# Equus caballus Proliferating cell nuclear antigen (PCNA) [F6R950]

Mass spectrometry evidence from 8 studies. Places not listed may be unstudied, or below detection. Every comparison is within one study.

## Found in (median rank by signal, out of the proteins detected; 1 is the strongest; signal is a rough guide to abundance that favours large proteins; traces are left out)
yolk sac fluid; rank 330 of 660 (1 study)
synovial fluid; rank 420 of 670 (1 study)
myofibroblasts; rank 1000 of 3200 (1 study)
endometrium; rank 1300 of 2000 (1 study)
common digital extensor tendon; rank 1900 of 3800 (1 study)
superficial digital flexor tendon; rank 2200 of 4600 (1 study)
left atrium; rank 1900 of 3100 (3 studies, 1600 to 3000)
deep digital flexor tendon; rank 2100 of 3900 (1 study)
right atrium; rank 2400 of 3900 (2 studies, 1900 to 2900)
left ventricle; rank 2400 of 3600 (2 studies, 1800 to 3000)
right ventricle; rank 2800 of 4600 (1 study)